Title: Fyco1 (FYVE and coiled-coil domain-containing protein 1), Mus musculus

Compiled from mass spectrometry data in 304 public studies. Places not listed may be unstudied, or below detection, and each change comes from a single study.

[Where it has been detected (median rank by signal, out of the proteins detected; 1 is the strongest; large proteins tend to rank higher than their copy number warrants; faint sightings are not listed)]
* diaphragm; #540 of 6100 (1 study)
* heart left ventricle; #700 of 4600 (4 studies, 370 to 1700)
* pancreatic cancer cells; #870 of 7100 (1 study)
* cardiomyocytes; #780 of 3900 (2 studies, 480 to 1100)
* circle of Willis; #890 of 4000 (1 study)
* dentate gyrus; #1000 of 4700 (1 study)
* glomeruli; #1500 of 9700 (1 study)
* round spermatids; #1300 of 6100 (2 studies, 840 to 1700)
* lung fibroblasts; #1400 of 7100 (1 study)
* fetal liver HSPCs; #1000 of 3800 (1 study)
* testis; #1300 of 5900 (7 studies, 540 to 3800)
* forebrain; #1500 of 7600 (1 study)
* right ventricle; #1200 of 4800 (4 studies, 800 to 1700)
* fibroblasts; #1600 of 7900 (1 study)
* left atrium; #1300 of 5300 (2 studies, 780 to 1900)
* left ventricle; #1300 of 4700 (6 studies, 820 to 1800)
* MH22a cells; #1500 of 6300 (1 study)
* skin fibroblasts; #1400 of 5400 (1 study)
* right atrium; #1500 of 5500 (2 studies, 920 to 2000)
* lung tumor; #1500 of 5500 (1 study)
* C2C12 myotubes; #1500 of 5300 (2 studies, 800 to 2100)
* aortic arch; #840 of 1700 (1 study)
* mini-oocytes; #1600 of 6000 (1 study)
* soleus muscle; #1500 of 4800 (5 studies, 1000 to 2100)
* colon; #1800 of 7500 (3 studies, 1100 to 5200)
* mammary tumor cells; #1100 of 2700 (1 study)
* neural retina; #1700 of 6200 (2 studies, 1000 to 2400)
* liver sinusoidal endothelial cells; #1700 of 6500 (1 study)
* B16-F10 cells; #1900 of 7400 (1 study)
* colon epithelial cells; #1900 of 6800 (3 studies, 1700 to 3300)
* Hepa 1-6 cells; #2000 of 7800 (1 study)
* podocytes; #2000 of 7400 (1 study)
* retina; #1600 of 4500 (12 studies, middle half 1000 to 2200)
* heart; #1600 of 4200 (26 studies, middle half 990 to 2200)
* subcutaneous adipose tissue; #2300 of 8700 (1 study)
* C2C12 myoblasts; #1100 of 1700 (1 study)
* visceral adipose tissue; #2400 of 8700 (1 study)
* liver endothelial cells; #1700 of 4100 (1 study)
* late 2-cell embryo; #1900 of 5200 (2 studies, 1700 to 2100)
* muscle-tendon junction; #1500 of 3400 (1 study)
* rectus femoris muscle; #1400 of 2700 (1 study)
* colon epithelium (Mus musculus with Citrobacter rodentium); #2100 of 6300 (1 study)
* cortical cultures; #1800 of 4200 (1 study)
* cortical astrocytes; #2200 of 6500 (1 study)
* astrocytes; #2300 of 6800 (2 studies, 1800 to 2800)
* T cells; #2400 of 7400 (1 study)
* lens fiber cells; #1400 of 2400 (1 study)
* muscle; #1700 of 3500 (2 studies, 1500 to 1900)
* quadriceps muscle; #1600 of 3100 (3 studies, 900 to 2700)
* cortical cultures (Mus musculus with Human alphaherpesvirus 1); #1900 of 4100 (1 study)
* pericytes; #2100 of 5000 (1 study)
* gastrocnemius muscle; #1900 of 4100 (3 studies, 1800 to 2200)
* thoracic aorta; #2700 of 7900 (1 study)
* spermatocytes; #2500 of 7000 (1 study)
* spermatogonia; #2400 of 5900 (2 studies, 2200 to 2600)
* liver; #2300 of 5400 (57 studies, middle half 1700 to 3200)
* intestinal organoids; #2100 of 4600 (1 study)
* glomerulus; #2500 of 6100 (3 studies, 2300 to 4300)
* 2-cell embryo; #1500 of 2200 (1 study)
* embryo head; #2800 of 7400 (1 study)
* tibialis anterior muscle; #1600 of 2500 (2 studies, 1200 to 2000)
* MIN6 cells; #3000 of 8300 (1 study)
* spinal cord macrophages; #3000 of 8400 (1 study)
* late 1-cell embryo; #2400 of 5200 (2 studies, 2300 to 2500)
* embryonic fibroblasts; #2700 of 6500 (16 studies, middle half 1900 to 3500)
* cardiac outflow tract; #2600 of 6200 (1 study)
* tenocytes; #2700 of 6200 (1 study)
* epididymal white adipose tissue; #2400 of 4800 (3 studies, 2300 to 3300)
* tendon; #1900 of 3000 (2 studies, 1300 to 2500)
* C2C12 cells; #2700 of 6100 (2 studies, 2400 to 3100)
* GT1-7 cells; #2100 of 3700 (1 study)
* heart infarct border zone; #1900 of 2900 (1 study)
* skeletal muscle; #2200 of 3800 (8 studies, middle half 1300 to 2400)
* adipose tissue; #2900 of 6500 (1 study)
* aorta; #2400 of 4400 (3 studies, 1900 to 3200)
* full-grown oocytes; #2300 of 4200 (1 study)
* lens; #2000 of 3100 (2 studies)
* brown adipose tissue; #2600 of 5300 (6 studies, 900 to 3600)
* lung; #2900 of 6300 (14 studies, middle half 1700 to 3700)
* gonadal adipose tissue; #3000 of 6400 (1 study)
* alveolar macrophages; #2400 of 4000 (1 study)
* subcutaneous white adipose tissue; #2900 of 6100 (3 studies, 2900 to 3900)
* MII oocytes; #2800 of 5200 (2 studies, 2600 to 2900)
* peritoneal macrophages; #3100 of 6800 (1 study)
* bone marrow-derived macrophages; #3400 of 7800 (3 studies, 2100 to 5000)
* Hoxb8-derived macrophages; #2600 of 4300 (1 study)
* brain endothelial cells; #2700 of 4900 (4 studies, 1500 to 4000)
* blood progenitor cells; #3600 of 8300 (1 study)
* stomach; #3400 of 7700 (3 studies, 2800 to 4000)
* E0771 cells; #3000 of 6000 (1 study)
* pancreatic islets; #3300 of 7200 (4 studies, 2700 to 3700)
* mIMCD-3 cells; #2800 of 5100 (2 studies, 2300 to 3400)
* gastric epithelial cells; #2700 of 4400 (1 study)
* bEnd.3 cells; #3100 of 5600 (1 study)
* microglia; #3400 of 6700 (6 studies, 2200 to 4600)
* paw skin; #3500 of 6900 (2 studies, 3400 to 3600)
* ovary; #3500 of 6900 (2 studies, 2600 to 4400)
* intestinal crypts; #2700 of 4100 (1 study)
* NIH-3T3 cells; #3100 of 5300 (6 studies, 1600 to 4600)
* lung adenocarcinoma cells; #3200 of 5500 (1 study)
* reprogrammed hepatocytes; #2600 of 3800 (1 study)
* kidney; #3300 of 5900 (17 studies, middle half 2300 to 3700)
* kidney medullary cells; #2800 of 4200 (1 study)
* CD8+ T cells; #3900 of 7700 (2 studies, 3500 to 4200)
* N9 microglia; #3500 of 6300 (1 study)
* large intestine; #3800 of 7300 (1 study)
* intestine; #3900 of 7800 (2 studies, 3400 to 4400)
* brain; #3900 of 7600 (5 studies, 3800 to 4600)
* calvarial osteoblasts; #3100 of 4800 (1 study)
* cecum; #2900 of 4200 (1 study)
* gonadal white adipocytes; #4000 of 7600 (1 study)
* splenic red pulp macrophages; #3700 of 6400 (1 study)
* kidney glomerulus; #4300 of 8800 (1 study)
* cultured microglia; #3900 of 7000 (1 study)
* hepatoma cells; #4400 of 8600 (1 study)
* thalamus; #4400 of 8800 (1 study)
* spleen; #4300 of 8200 (6 studies, 2200 to 6100)
* sciatic nerve; #4000 of 7200 (3 studies, 4000 to 4900)
* small intestine; #3700 of 6000 (2 studies, 3100 to 4400)
* cerebellum; #4000 of 6600 (3 studies, 3300 to 4900)
* B16 cells; #3700 of 5600 (1 study)
* hippocampus; #4500 of 8400 (1 study)
* somites; #4300 of 7500 (1 study)
* hepatocytes; #4200 of 7100 (2 studies, 3900 to 4500)
* anterior presomitic mesoderm; #4300 of 7500 (1 study)
* pancreas; #4200 of 7000 (3 studies, 1500 to 4600)
* B cells; #4300 of 7200 (2 studies, 4100 to 4500)
* striatum; #4500 of 7800 (3 studies, 3500 to 5400)
* NSC-34 cells; #4100 of 6300 (1 study)
* ML-1 cells; #4500 of 7100 (1 study)
* bone marrow; #4700 of 7600 (2 studies, 4000 to 5400)
* CD4+ T cells; #4600 of 7100 (1 study)
* bone marrow inflammatory monocytes; #4500 of 6700 (1 study)
* intestinal epithelial cells; #4700 of 7300 (1 study)
* posterior presomitic mesoderm; #4800 of 7400 (1 study)
* Th2 cells; #4800 of 7200 (1 study)
* IMG microglial cells; #5300 of 8100 (1 study)

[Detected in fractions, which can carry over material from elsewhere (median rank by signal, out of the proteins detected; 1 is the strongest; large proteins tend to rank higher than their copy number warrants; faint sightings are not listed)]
* heart, decellularized extracellular matrix; #240 of 2600 (1 study)
* retina outer nuclear layer, outer nuclear layer; #260 of 3200 (1 study)
* gastrocnemius muscle, soluble fraction; #390 of 4300 (1 study)
* heart, membranes; #540 of 4900 (1 study)
* heart left ventricle, soluble fraction; #520 of 3800 (1 study)
* primary myoblasts, cytoplasm; #530 of 3800 (1 study)
* liver, post-nuclear supernatant; #750 of 3800 (1 study)
* liver, extracellular matrix; #680 of 2800 (1 study)
* GT1-7 cells, light organelle pellet; #760 of 3500 (1 study)
* retina photoreceptor segments, photoreceptor segments; #780 of 3000 (1 study)
* liver, cytoplasm; #1900 of 6600 (1 study)

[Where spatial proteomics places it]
* plasma membrane (UniProt gives cytoplasmic vesicle and autophagosome); E14TG2a cells

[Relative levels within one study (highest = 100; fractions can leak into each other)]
* late 2-cell embryo 100, 4-cell embryo 90, late 1-cell embryo 76, 8-cell embryo 73, down to blastocyst 19
* cultured microglia 100, microglia 59, BV-2 cells 16
* liver 100, kidney 85, brain 53
* lung 100, skeletal muscle 89, stomach 84, subcutaneous white adipose tissue 75, down to brain 31

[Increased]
* inguinal white adipose tissue of adult male C57BL/6J mice; high-fat diet-induced obesity vs chow-fed control: 1.7x (n=5)
* cultured mouse keratinocytes co-cultured with dermal fibroblasts; Foxn1 overexpression vs GFP control, both in hypoxia: 1.7x
* livers of 5-week-old HyD-LIR flox/flox mice; hepatocyte-specific HyD-LIR-Venus expression (Alb-Cre) vs HyD-LIR flox/flox control without Cre: 1.4x
* quiescent primary lung fibroblasts from mice, grown to confluence in culture; 450 mOsm/l medium vs 350 mOsm/l control, both at 37 °C: 1.6x (n=2)
* mouse MH22a hepatoma cells; tirapazamine-resistant subline (kept in 5 µM tirapazamine) vs parental line: 1.4x (n=3)
* oocyte-like cells (mini-oocytes) induced in culture from mouse embryonic stem cells vs fully grown oocytes collected from ovaries of mice; 4F mini-oocytes (day 21) vs in vivo fully grown oocytes: 2.7x (n=3)
* oocyte-like cells (mini-oocytes) induced in culture from mouse embryonic stem cells vs fully grown oocytes collected from ovaries of mice; 8F mini-oocytes (day 21) vs in vivo fully grown oocytes: 2.1x (n=3)
* MutuDC dendritic cell line from mouse; CpG vs mock: 3.9x (n=3)
* oocytes isolated from mouse ovaries; postnatal day 5 vs day 2: 1.7x (n=6)
* pancreatic islets of female mice; beta-cell Vps41 knockout vs floxed control: 3.1x (n=3)
* RAW264.7-Dox-Cas9 mouse macrophage cells with Cas9 induced by doxycycline; LPS vs untreated, in ROSA control knockout cells: 1.9x (n=3)
* sorted male germ cells from mouse testis; early diplotene vs late pachytene spermatocytes: 1.7x (n=3)

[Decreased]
* primary B cells from mouse lymph nodes; activated vs naive: 3.2x (n=3)
* splenic CD23+ B cells from mice, purified and stimulated in vitro; TLR9 ligand added vs none, in wild-type B cells stimulated with anti-IgM and anti-CD40: 1.4x (n=4)
* splenic CD23+ B cells from mice, purified and stimulated in vitro; TLR9 ligand added vs none, in Rock1 knockout B cells stimulated with anti-IgM and anti-CD40: 1.5x (n=4)
* B cells purified from lymph nodes of adult C57BL/6 mice; anti-CD40 + IL-4 (40 h) vs naive: 2.2x (n=3)
* B cells purified from lymph nodes of adult C57BL/6 mice; anti-IgM + IL-4 (40 h) vs naive: 2x (n=3)
* C2C12 mouse myotubes; sorafenib vs DMSO: 1.7x (n=3)
* CD8+ T cells from wild-type mice; CD3/CD28 stimulation for 48 h vs not stimulated, Foxk1 knockout: 1.6x (n=4)
* mouse embryonic fibroblasts and early iPSC colonies during reprogramming with Yamanaka factors; CYLD-deficient vs wild-type, day 4 of reprogramming: 1.8x (n=3)
* mouse embryonic fibroblasts and early iPSC colonies during reprogramming with Yamanaka factors; day 3 vs day 0 of reprogramming, CYLD-deficient: 2.4x (n=3)
* epididymal visceral white adipose tissue of mice; 4 weeks high-fat diet then 4 weeks chow vs 8 weeks regular chow: 5.6x (n=5)
* ultrapure mitochondria isolated from hearts of 17-week-old mice; Ssbp1 knockout vs control: 3.5x (n=5)
* heart tissue of mice; heterozygous Chchd10 mutant knock-in vs wild type: 1.6x (n=4)
* primary hepatocytes isolated from mouse liver, cultured; Lrrc58 siRNA A vs scramble siRNA: 1.3x (n=5)
* kidney of adult male C57Bl6 mice; 30% caloric restriction vs ad libitum feeding, both with vehicle: quantified only in ad libitum (n=5)
* liver of mice; CDAHFD vs regular chow: 1.8x (n=6)
* liver of mice; liver-specific Lonp1 knockout vs wild type: 2.2x (n=3)
* neural retina of mice at postnatal day 18; rd10 (vehicle-treated) vs normal C57BL/6J: 1.9x (n=4)
* oocytes isolated from mouse ovaries; postnatal day 15 vs day 10: 1.8x (n=6)
* right ventricle of mice; Pkp2 conditional knockout vs control: 1.4x (n=5)

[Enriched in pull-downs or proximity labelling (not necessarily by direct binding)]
* biotin-phenol proximity-labeled streptavidin pull-downs from AAV-infected primary mouse cortical neurons; APEX2-CDK3 proximity labeling vs control AAV: 16x (n=3)
* anti-HA pull-downs from immortalized mouse embryonic fibroblasts; LysoTag lysosome IP vs mock IP, wild-type VPS35: 24x (n=6)
* anti-HA pull-downs from immortalized mouse embryonic fibroblasts; LysoTag lysosome IP vs mock IP, VPS35 D620N: 25x (n=6)
* anti-HA pull-downs from homozygous VPS35 D620N knock-in mouse embryonic fibroblasts; LysoTag lysosome IP vs mock IP: 7.9x (n=6)
* Cplx4 peptide affinity purifications from detergent extracts of adult mouse retina; wild-type Cplx4 peptide pull-down vs SNARE-binding-deficient mutant Cplx4 peptide pull-down: 4.5x (n=6, technical repeats)

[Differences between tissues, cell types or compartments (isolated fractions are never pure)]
* Mus musculus; isolated brain endothelial cells vs full brain tissue: 15x higher (n=4)
* Mus musculus; kidney vs brain: 1.6x higher (n=2)
* Mus musculus nuclear extract; kidney vs liver, ZT4: 1.9x lower (n=3)
* Mus musculus nuclear extract; kidney vs liver, ZT7: 1.6x lower (n=3)
* Mus musculus nuclear extract; kidney vs liver, ZT10: 2.1x lower (n=3)
* Mus musculus; liver vs brain: 1.9x higher (n=2)
* Mus musculus; outer nuclear layer vs photoreceptor segments, in control mice: 3.6x higher (n=6)
* soleus muscle of mice, dissected into parts; tendon vs muscle-tendon junction: 2.3x lower (n=4)

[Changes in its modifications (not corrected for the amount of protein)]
* S1302 phosphorylation (Q8VDC1): mouse 3T3-L1 adipocytes differentiated in culture; dexamethasone vs untreated, both insulin-stimulated: 8.9x lower (n=4)
* S196 phosphorylation (Q8VDC1): quiescent primary lung fibroblasts from mice, grown to confluence in culture; 450 mOsm/l medium vs 350 mOsm/l control, both at 37 °C: 2.2x higher (n=2)
* S196 phosphorylation (Q8VDC1): quiescent primary lung fibroblasts from mice, grown to confluence in culture; 32 °C vs 37 °C, both in 350 mOsm/l medium: 1.4x higher (n=2)
* S196 phosphorylation (Q8VDC1): mouse NMuMG mammary epithelial cells stably expressing the indicated construct; Fgfr2 lacking exon 18 vs full-length Fgfr2: 1.6x lower (n=4)
* S329 phosphorylation (Q8VDC1): ULK1/ULK2 double knockout mouse embryonic fibroblasts; HBSS starvation (1 h) vs fed DMEM, in ULK1-re-expressing cells: 1.6x higher (n=5)
* T372 phosphorylation (Q8VDC1): mouse 3T3-L1 adipocytes differentiated in culture; dexamethasone vs untreated, both insulin-stimulated: 1.7x lower (n=4)
* T372 phosphorylation (Q8VDC1): mouse 3T3-L1 adipocytes differentiated in culture; dexamethasone vs untreated, both unstimulated: 1.9x lower (n=4)
* T372 phosphorylation (Q8VDC1): liver of mice; long-acting glucagon analogue vs vehicle, chow diet: 1.9x lower (n=4)
* T372 phosphorylation (Q8VDC1): quiescent primary lung fibroblasts from mice, grown to confluence in culture; 450 mOsm/l medium vs 350 mOsm/l control, both at 37 °C: 1.8x higher (n=2)